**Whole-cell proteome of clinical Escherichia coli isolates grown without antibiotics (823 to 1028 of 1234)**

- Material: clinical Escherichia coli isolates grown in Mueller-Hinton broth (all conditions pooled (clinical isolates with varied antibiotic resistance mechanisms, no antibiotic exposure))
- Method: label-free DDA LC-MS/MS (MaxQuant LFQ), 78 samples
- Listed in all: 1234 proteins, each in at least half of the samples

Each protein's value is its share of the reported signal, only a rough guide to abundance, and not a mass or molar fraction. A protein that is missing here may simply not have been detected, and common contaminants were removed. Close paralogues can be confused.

| Gene or accession | Protein | Abundance (ppm) | Found in |
| --- | --- | --- | --- |
| PNPLODAB_02129 | NADH-quinone oxidoreductase subunit I | 67 | 74/78 |
| OKDCKLBA_00572 | hypothetical protein | 67 | 64/78 |
| PNPLODAB_01346 | Protein-export membrane protein SecG | 67 | 58/78 |
| PNPLODAB_01644 | Small-conductance mechanosensitive channel | 67 | 45/78 |
| OFFKKPFB_01553 | IS1595 family transposase ISSsu9 | 67 | 74/78 |
| PFBPECIA_00668 | Acetyl-coenzyme A carboxylase carboxyl transferase subunit alpha | 66 | 46/78 |
| OKDCKLBA_01306 | Arabinose 5-phosphate isomerase KdsD | 66 | 64/78 |
| JAPEBFAC_02049 | Arginine repressor | 66 | 78/78 |
| MGPNOCHN_00977 | 2-iminobutanoate/2-iminopropanoate deaminase | 66 | 50/78 |
| PFBPECIA_03307 | Tryptophan synthase beta chain | 65 | 69/78 |
| PNPLODAB_03271 | Regulator of ribonuclease activity B | 65 | 49/78 |
| PNPLODAB_01813 | Sulfite reductase | 65 | 70/78 |
| PNPLODAB_00675 | Protein translocase subunit SecF | 65 | 78/78 |
| HMIIFDGB_00357 | Oxygen-insensitive NADPH nitroreductase | 65 | 59/78 |
| PNPLODAB_03930 | Formate dehydrogenase-O major subunit | 65 | 69/78 |
| PNPLODAB_00492 | Cold shock-like protein CspE | 65 | 45/78 |
| OACBGGFD_03805 | Anaerobic ribonucleoside-triphosphate reductase | 65 | 50/78 |
| MGPNOCHN_01135 | Superoxide dismutase | 65 | 46/78 |
| PNPLODAB_03683 | hypothetical protein | 64 | 77/78 |
| OGBIEJAG_01025 | Maltose transport system permease protein MalF | 64 | 66/78 |
| PNPLODAB_00209 | hypothetical protein | 64 | 67/78 |
| PNPLODAB_01407 | Glutathionyl-hydroquinone reductase YqjG | 64 | 66/78 |
| PNPLODAB_03792 | Uridine kinase | 64 | 76/78 |
| PNPLODAB_03662 | dTDP-4-amino-4,6-dideoxygalactose transaminase | 64 | 72/78 |
| OGBIEJAG_02210 | AMP nucleosidase | 63 | 69/78 |
| OFFKKPFB_01571 | 4-hydroxy-tetrahydrodipicolinate reductase | 63 | 73/78 |
| PNPLODAB_00902 | hypothetical protein | 62 | 75/78 |
| PNPLODAB_00252 | Cold shock-like protein CspD | 61 | 74/78 |
| PNPLODAB_01496 | DNA topoisomerase 4 subunit A | 61 | 77/78 |
| PNPLODAB_00661 | tRNA sulfurtransferase | 61 | 75/78 |
| NBFEBOLO_03990 | Dihydrofolate synthase/folylpolyglutamate synthase | 61 | 72/78 |
| OKDCKLBA_00582 | Molybdate-binding protein ModA | 61 | 62/78 |
| PNPLODAB_01111 | putative ATP-dependent transporter SufC | 61 | 68/78 |
| PNPLODAB_02741 | putative protein YibL | 61 | 74/78 |
| OFFKKPFB_03962 | Mannonate dehydratase | 60 | 76/78 |
| OFFKKPFB_02796 | Riboflavin biosynthesis protein RibD | 59 | 77/78 |
| PFBPECIA_01494 | 2-C-methyl-D-erythritol 2,4-cyclodiphosphate synthase | 59 | 67/78 |
| FHHODMHO_02500 | Oligoribonuclease | 59 | 72/78 |
| PNPLODAB_02236 | hypothetical protein | 59 | 69/78 |
| JIOIMHAJ_02197 | hypothetical protein | 59 | 48/78 |
| PNPLODAB_00678 | Queuine tRNA-ribosyltransferase | 59 | 70/78 |
| PNPLODAB_03100 | LexA repressor | 58 | 75/78 |
| MFDHIIPA_00303 | Periplasmic nitrate reductase | 58 | 77/78 |
| GDGAFJPJ_03243 | Xaa-Pro dipeptidase | 58 | 65/78 |
| JEMBJNCM_03711 | Glutamate-1-semialdehyde 2,1-aminomutase | 58 | 39/78 |
| MDKIONIE_01815 | dITP/XTP pyrophosphatase | 58 | 75/78 |
| MDKIONIE_02251 | Peptidase B | 57 | 51/78 |
| OFFKKPFB_03053 | Phosphate-specific transport system accessory protein PhoU | 57 | 75/78 |
| KJLMEHHG_01033 | Succinate-semialdehyde dehydrogenase | 57 | 69/78 |
| MHOJBANN_00664 | Glycine dehydrogenase (decarboxylating) | 57 | 39/78 |
| PNPLODAB_02467 | Signal peptidase I | 57 | 75/78 |
| PNPLODAB_02325 | UDP-N-acetylmuramoyl-tripeptide--D-alanyl-D-alanine ligase | 57 | 70/78 |
| PNPLODAB_02631 | Glutamate-pyruvate aminotransferase AlaC | 57 | 66/78 |
| JLHPLACJ_02925 | Succinyl-diaminopimelate desuccinylase | 57 | 70/78 |
| PNPLODAB_00294 | Glutathione S-transferase GstB | 57 | 75/78 |
| PNPLODAB_02139 | Glutamate-pyruvate aminotransferase AlaA | 57 | 75/78 |
| PNPLODAB_01670 | Thiol:disulfide interchange protein DsbC | 57 | 71/78 |
| NDKOGNOP_00678 | Proline--tRNA ligase | 56 | 48/78 |
| OKDCKLBA_00434 | putative formate transporter 1 | 56 | 65/78 |
| PNPLODAB_01693 | Putative carbamoyltransferase YgeW | 56 | 53/78 |
| NDKOGNOP_04005 | Ribosomal RNA small subunit methyltransferase B | 56 | 69/78 |
| PNPLODAB_01316 | RNase adapter protein RapZ | 56 | 73/78 |
| OFFKKPFB_01348 | Ribosomal RNA large subunit methyltransferase I | 56 | 70/78 |
| EOCOBPMN_04020 | Vitamin B12 transporter BtuB | 55 | 49/78 |
| PNPLODAB_03495 | Protein YciI | 55 | 61/78 |
| HMIIFDGB_02526 | Argininosuccinate synthase | 55 | 73/78 |
| PNPLODAB_01173 | 7-alpha-hydroxysteroid dehydrogenase | 55 | 59/78 |
| PNPLODAB_01089 | Phosphoenolpyruvate synthase regulatory protein | 55 | 68/78 |
| OFFKKPFB_02519 | L-fucose isomerase | 55 | 71/78 |
| OKDCKLBA_03726 | Trehalose-6-phosphate hydrolase | 55 | 71/78 |
| PNPLODAB_00345 | Molybdopterin synthase catalytic subunit | 55 | 65/78 |
| PNPLODAB_01719 | Thymidylate synthase | 55 | 74/78 |
| OFFKKPFB_01333 | hypothetical protein | 54 | 76/78 |
| NBFEBOLO_03873 | L-arabinose-binding periplasmic protein | 54 | 60/78 |
| PNPLODAB_01301 | Stringent starvation protein B | 54 | 67/78 |
| PNPLODAB_03056 | Multidrug resistance protein MdtF | 53 | 55/78 |
| PNPLODAB_03617 | Fumarate and nitrate reduction regulatory protein | 53 | 51/78 |
| PNPLODAB_04461 | putative protein | 53 | 72/78 |
| PNPLODAB_03297 | Gamma-glutamylcyclotransferase family protein YtfP | 53 | 59/78 |
| JIOIMHAJ_04267 | Selenocysteine-specific elongation factor | 53 | 78/78 |
| LEOACJHM_01864 | Disulfide-bond oxidoreductase YghU | 53 | 77/78 |
| PNPLODAB_02006 | GTP cyclohydrolase 1 | 53 | 71/78 |
| OFFKKPFB_04070 | tRNA/tmRNA (uracil-C(5))-methyltransferase | 53 | 62/78 |
| PNPLODAB_04267 | Protein translocase subunit SecY | 53 | 74/78 |
| JLHPLACJ_02149 | Aromatic-amino-acid aminotransferase | 53 | 68/78 |
| PFBPECIA_03994 | Cyclic di-GMP-binding protein | 52 | 50/78 |
| IPCPDEOA_00146 | hypothetical protein | 52 | 56/78 |
| LEOACJHM_01868 | Hydrogenase 2 maturation protease | 51 | 62/78 |
| PNPLODAB_00016 | Phosphatase NudJ | 51 | 57/78 |
| HMIIFDGB_00609 | Catalase HPII | 51 | 49/78 |
| PFBPECIA_00909 | Beta-barrel assembly-enhancing protease | 51 | 69/78 |
| JEEKBHCJ_02698 | Beta sliding clamp | 51 | 55/78 |
| PNPLODAB_01487 | Modulator of drug activity B | 51 | 66/78 |
| PNPLODAB_01328 | putative phospholipid ABC transporter-binding protein MlaD | 50 | 78/78 |
| MGPNOCHN_01496 | Ubiquinone biosynthesis O-methyltransferase | 50 | 64/78 |
| PNPLODAB_04594 | Outer membrane porin protein OmpD | 49 | 40/78 |
| PFBPECIA_01863 | Alpha-galactosidase | 49 | 63/78 |
| PNPLODAB_00671 | Transcriptional repressor NrdR | 49 | 74/78 |
| PNPLODAB_02830 | Small heat shock protein IbpB | 49 | 51/78 |
| OFFKKPFB_01304 | Chromosome partition protein MukE | 49 | 65/78 |
| BGFAJFMK_03650 | 60 kDa chaperonin | 49 | 54/78 |
| PNPLODAB_04370 | Formate dehydrogenase, nitrate-inducible, major subunit | 49 | 72/78 |
| OFFKKPFB_03846 | Phospholipase A1 | 49 | 69/78 |
| KFGCNKFC_02866 | Hexitol phosphatase B | 49 | 59/78 |
| CEJHCKJO_02188 | Quinone-dependent D-lactate dehydrogenase | 48 | 74/78 |
| NBFEBOLO_03428 | 2-dehydro-3-deoxygluconokinase | 48 | 66/78 |
| NBFEBOLO_00981 | Aminomethyltransferase | 48 | 40/78 |
| FGNLLDHK_01155 | Penicillin-binding protein 1B | 48 | 61/78 |
| PNPLODAB_03561 | GTP cyclohydrolase-2 | 48 | 78/78 |
| PNPLODAB_02905 | Phosphoglycolate phosphatase | 48 | 61/78 |
| PNPLODAB_02533 | Polyphosphate kinase | 48 | 77/78 |
| PNPLODAB_04483 | Ribosome maturation factor RimM | 48 | 71/78 |
| PNPLODAB_00214 | Lipid A export ATP-binding/permease protein MsbA | 48 | 77/78 |
| OFFKKPFB_03532 | Spermidine/putrescine import ATP-binding protein PotA | 48 | 73/78 |
| PFBPECIA_04738 | Oxygen-independent coproporphyrinogen III oxidase | 48 | 71/78 |
| MGPNOCHN_01325 | Cysteine synthase B | 47 | 61/78 |
| JLHPLACJ_03720 | Ribosomal RNA large subunit methyltransferase J | 47 | 65/78 |
| PFBPECIA_01352 | Ribosomal RNA small subunit methyltransferase I | 47 | 69/78 |
| OFFKKPFB_03544 | Transcription-repair-coupling factor | 47 | 76/78 |
| OGBIEJAG_04505 | UDP-N-acetyl-D-mannosamine dehydrogenase | 47 | 70/78 |
| BHDLOEDO_01509 | Histidine biosynthesis bifunctional protein HisB | 46 | 68/78 |
| PNPLODAB_00063 | Maf-like protein YceF | 46 | 57/78 |
| PNPLODAB_00853 | hypothetical protein | 46 | 60/78 |
| PFBPECIA_04216 |  | 46 | 75/78 |
| JAPEBFAC_00367 | Ribosomal protein S12 methylthiotransferase accessory factor YcaO | 46 | 65/78 |
| PNPLODAB_01317 | Nitrogen regulatory protein | 46 | 62/78 |
| PNPLODAB_01203 | Anaerobic dimethyl sulfoxide reductase chain B | 46 | 45/78 |
| MCCOJDHE_02401 | Protein-lysine deacetylase | 45 | 76/78 |
| PNPLODAB_00041 | NADH dehydrogenase | 45 | 66/78 |
| PFBPECIA_00757 | D-alanine--D-alanine ligase B | 45 | 59/78 |
| OKDCKLBA_04441 | Methionyl-tRNA formyltransferase | 45 | 41/78 |
| OACBGGFD_00880 | Pyridoxal phosphate homeostasis protein | 45 | 71/78 |
| PFBPECIA_00247 | Thioredoxin/glutathione peroxidase BtuE | 45 | 53/78 |
| PNPLODAB_01342 | Ribosomal RNA large subunit methyltransferase E | 45 | 64/78 |
| FFHEABBD_00766 | Glutamine transport ATP-binding protein GlnQ | 45 | 64/78 |
| MGFGECDL_01987 | 50S ribosomal protein L16 3-hydroxylase | 45 | 64/78 |
| BDBEODDP_04519 | 3-deoxy-manno-octulosonate cytidylyltransferase | 44 | 44/78 |
| PNPLODAB_02882 | Protein YhfA | 44 | 53/78 |
| PFBPECIA_01416 | Aerobic respiration control sensor protein ArcB | 44 | 77/78 |
| PNPLODAB_03143 | Cytochrome c-552 | 44 | 57/78 |
| PNPLODAB_02532 | Exopolyphosphatase | 44 | 75/78 |
| BHDLOEDO_02171 | tRNA (guanine-N(7)-)-methyltransferase | 43 | 69/78 |
| PNPLODAB_01777 | L-serine dehydratase 2 | 43 | 57/78 |
| IPCPDEOA_00550 | Chain length determinant protein | 43 | 48/78 |
| PNPLODAB_00152 | Protein GnsA | 43 | 67/78 |
| CKAKOHDH_00170 | Bifunctional polymyxin resistance protein ArnA | 43 | 49/78 |
| NBFEBOLO_01475 | Adenine deaminase | 43 | 51/78 |
| PFBPECIA_04043 | hypothetical protein | 43 | 68/78 |
| NBFEBOLO_04540 | Protein YrdA | 42 | 66/78 |
| OKDCKLBA_04410 | Zinc resistance-associated protein | 42 | 42/78 |
| PNPLODAB_04303 | tRNA uridine 5-carboxymethylaminomethyl modification enzyme MnmG | 42 | 68/78 |
| OKDCKLBA_00014 | putative protein | 41 | 73/78 |
| PNPLODAB_01473 | hypothetical protein | 41 | 75/78 |
| OKDCKLBA_03723 | Soluble cytochrome b562 | 40 | 76/78 |
| OFFKKPFB_02369 | putative protein YqiC | 40 | 76/78 |
| JLHPLACJ_02753 | putative lipoprotein YfhM | 40 | 73/78 |
| PNPLODAB_01765 | putative lipoprotein YgdR | 40 | 63/78 |
| PFBPECIA_03973 | Outer-membrane lipoprotein LolB | 40 | 69/78 |
| IPCPDEOA_03173 | N-methyl-L-tryptophan oxidase | 39 | 63/78 |
| PNPLODAB_00262 | Low specificity L-threonine aldolase | 39 | 46/78 |
| PFBPECIA_01325 | Propionate kinase | 39 | 50/78 |
| NBFEBOLO_04245 | Dihydroxy-acid dehydratase | 38 | 67/78 |
| PNPLODAB_00351 | UvrABC system protein B | 38 | 69/78 |
| PNPLODAB_01318 | Ribosome hibernation promoting factor | 38 | 56/78 |
| OFFKKPFB_02435 | NAD(P)H-quinone oxidoreductase subunit I, chloroplastic | 38 | 64/78 |
| PNPLODAB_00931 | Carboxy-S-adenosyl-L-methionine synthase | 38 | 58/78 |
| OFFKKPFB_01681 | Quinone oxidoreductase 1 | 38 | 42/78 |
| PNPLODAB_02846 | Chromosomal replication initiator protein DnaA | 38 | 62/78 |
| MGFGECDL_01976 | Lipoprotein-releasing system ATP-binding protein LolD | 38 | 72/78 |
| OFFKKPFB_01023 | putative protease SohB | 37 | 71/78 |
| FGNLLDHK_04050 | Sec-independent protein translocase protein TatB | 37 | 67/78 |
| PFBPECIA_03501 | UDP-N-acetylglucosamine 2-epimerase | 37 | 77/78 |
| PNPLODAB_00608 | Inosine-guanosine kinase | 37 | 66/78 |
| PNPLODAB_00184 | Paraquat-inducible protein B | 37 | 77/78 |
| NDKOGNOP_03777 | Glucans biosynthesis protein D | 37 | 60/78 |
| MDKIONIE_03698 | Ribosomal large subunit pseudouridine synthase D | 37 | 65/78 |
| OFFKKPFB_01513 | UDP-N-acetylmuramate--L-alanine ligase | 36 | 72/78 |
| BHDLOEDO_01989 | Exodeoxyribonuclease 7 small subunit | 36 | 68/78 |
| FHNFNDFF_01200 | Inorganic triphosphatase | 36 | 62/78 |
| PNPLODAB_02440 | Methionine import ATP-binding protein MetN | 36 | 63/78 |
| MCCOJDHE_02760 | hypothetical protein | 36 | 47/78 |
| OGBIEJAG_01486 | Glucarate dehydratase | 36 | 49/78 |
| PNPLODAB_01891 | Transcriptional repressor MprA | 35 | 53/78 |
| MDKIONIE_00199 | UDP-4-amino-4-deoxy-L-arabinose--oxoglutarate aminotransferase | 35 | 43/78 |
| PFBPECIA_03948 | Alanine racemase, catabolic | 35 | 53/78 |
| PNPLODAB_00043 | Beta-hexosaminidase | 35 | 74/78 |
| PFBPECIA_04563 | Imidazole glycerol phosphate synthase subunit HisF | 35 | 61/78 |
| NBFEBOLO_02679 | scyllo-inositol 2-dehydrogenase (NADP(+)) IolU | 35 | 57/78 |
| PNPLODAB_00086 | putative lipoprotein YceB | 35 | 54/78 |
| PNPLODAB_01828 | RNA polymerase sigma factor RpoS | 35 | 57/78 |
| PNPLODAB_00201 | Hydroxyacylglutathione hydrolase GloC | 34 | 51/78 |
| PNPLODAB_02779 | Deoxyuridine 5-triphosphate nucleotidohydrolase | 34 | 42/78 |
| PNPLODAB_00347 | Cyclic pyranopterin monophosphate synthase | 34 | 71/78 |
| JLHPLACJ_01049 | Nickel-binding periplasmic protein | 34 | 53/78 |
| PFBPECIA_00674 | UDP-3-O-(3-hydroxymyristoyl)glucosamine N-acyltransferase | 34 | 52/78 |
| OGBIEJAG_01399 | Alanine--tRNA ligase | 34 | 46/78 |
| IPCPDEOA_04348 | Pyridoxine/pyridoxal/pyridoxamine kinase | 33 | 51/78 |
| CKAKOHDH_01897 | NADPH-dependent 7-cyano-7-deazaguanine reductase | 33 | 68/78 |
| PNPLODAB_00995 | Outer membrane protein slp | 33 | 53/78 |
| CEJHCKJO_01391 | Hexitol phosphatase A | 33 | 60/78 |
| OKDCKLBA_02644 | Formate dehydrogenase H | 33 | 50/78 |
| PNPLODAB_01008 | hypothetical protein | 33 | 41/78 |
| PNPLODAB_03093 | Maltose/maltodextrin import ATP-binding protein MalK | 32 | 44/78 |
| PNPLODAB_03347 | HTH-type transcriptional repressor NsrR | 32 | 57/78 |
| PNPLODAB_03453 | Peptide chain release factor RF1 | 32 | 67/78 |
| PNPLODAB_00394 | Protein TolQ | 32 | 69/78 |